## Protein cargo of extracellular membrane vesicles from Streptococcus sanguinis SK36

Streptococcus sanguinis is a Gram-positive commensal of the human mouth that can antagonize periodontal pathobionts. Like many bacteria, it releases membrane vesicles, small lipid-bounded particles that carry proteins and can signal to host cells. Here, vesicles were collected from the culture supernatant of the SK36 reference strain grown in a chemically defined medium, isolated by filtration and ultracentrifugation, and their protein content was identified by mass spectrometry.

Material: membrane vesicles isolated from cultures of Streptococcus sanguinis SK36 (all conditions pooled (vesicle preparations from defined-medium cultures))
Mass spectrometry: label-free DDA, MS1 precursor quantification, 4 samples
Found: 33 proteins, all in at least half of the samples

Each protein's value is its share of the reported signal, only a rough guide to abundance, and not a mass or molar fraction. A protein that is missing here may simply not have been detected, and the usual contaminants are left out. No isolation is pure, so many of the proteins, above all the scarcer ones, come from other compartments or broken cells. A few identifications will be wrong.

Rank,Gene,Accession,Protein name,Share (ppm)
1,SSA_0918,A3CMD7,Conserved uncharacterized protein,410000
2,SSA_1689,A3CPG7,Lipoprotein,240000
3,gapA,A3CQM1,Glyceraldehyde-3-phosphate dehydrogenase,91000
4,prtS,A3CQ08,C5a peptidase,47000
5,pbp1A,A3CPY6,DD-transpeptidase,42000
6,SSA_1099,A3CMV6,"Calcium binding hemolysin-like protein, putative",39000
7,SSA_0588,A3CLH6,"L-cystine ABC transporter, substrate-binding component, putative",28000
8,rpoB,A3CKD3,DNA-directed RNA polymerase subunit beta,16000
9,SSA_1817,A3CPU4,Conserved uncharacterized protein,14000
10,malX,A3CNE2,"Maltose/maltodextrin ABC transporter, sugar-binding protein MalX, putative",13000
11,SSA_1038,A3CMP8,"Lipoprotein, putative",12000
12,SSA_0375,A3CKX2,Lipoprotein,8900
13,gtfP,A3CLJ9,Dextransucrase,6600
14,SSA_0860,A3CM81,Lysozyme,4900
15,aliB,A3CMS5,"ABC-type oligopeptide transport system, putative",4400
16,tuf,A3CP09,Elongation factor Tu,4200
17,fusA,A3CQM2,Elongation factor G,3500
18,SSA_1291,A3CND6,Tox-GHH domain-containing protein,3500
19,SSA_1950,A3CQ70,"ABC-type oligopeptide transport system, periplasmic component, putative",2400
20,pabC,A3CPS4,Endolytic murein transglycosylase,1500
21,rpsH,A3CK77,Small ribosomal subunit protein uS8,1400
22,alaS,A3CLY3,Alanine--tRNA ligase,1200
23,SSA_0159,A3CKB5,DUF8208 domain-containing protein,840
24,ftsA,A3CLN8,Cell division protein FtsA,830
25,glgD,A3CM03,"Glycogen biosynthesis protein GlgD, putative",810
26,argS,A3CR19,Arginine--tRNA ligase,690
27,leuS,A3CKP1,Leucine--tRNA ligase,690
28,proS,A3CQI5,Proline--tRNA ligase,580
29,zmpB,A3CQB9,"Zinc metalloprotease zmpB, putative",530
30,malP,A3CR22,"Alpha-1,4 glucan phosphorylase",300
31,phtA,A3CQA7,"Pneumococcal histidine triad protein A, putative",200
32,SSA_0453,A3CL46,"Alpha-dextrin endo-1,6-alpha-glucosidase",9.7
33,SSA_1460,A3CNV0,"Transcriptional attenuator LytR, putative",5.6

An uncharacterized protein (SSA_0918) and a lipoprotein (SSA_1689) lead the list. Below them are envelope and surface proteins, such as the C5a peptidase, the penicillin-binding protein PBP1A, the dextransucrase GtfP and substrate-binding components of ABC transporters, which fit a vesicle budding from the membrane. Cytoplasmic proteins also appear, including glyceraldehyde-3-phosphate dehydrogenase, elongation factors Tu and G, an RNA polymerase subunit and several tRNA ligases; such proteins are commonly reported in bacterial vesicles but may also come from lysed cells.